== serine/threonine specific protein phosphatase (TGGT1_304955), Toxoplasma gondii ==

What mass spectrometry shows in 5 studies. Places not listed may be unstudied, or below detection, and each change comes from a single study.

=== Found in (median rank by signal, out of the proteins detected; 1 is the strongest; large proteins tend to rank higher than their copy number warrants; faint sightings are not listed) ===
cultured cells — #640 of 2600 (1 study)
tachyzoites — #1400 of 4400 (3 studies, 1400 to 1900)

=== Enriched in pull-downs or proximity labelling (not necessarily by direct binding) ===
anti-HA pull-downs from human foreskin fibroblasts infected with Toxoplasma gondii RH strain; HCE1-HA pull-down vs untagged RH control pull-down: quantified only in HCE1-HA (n=2)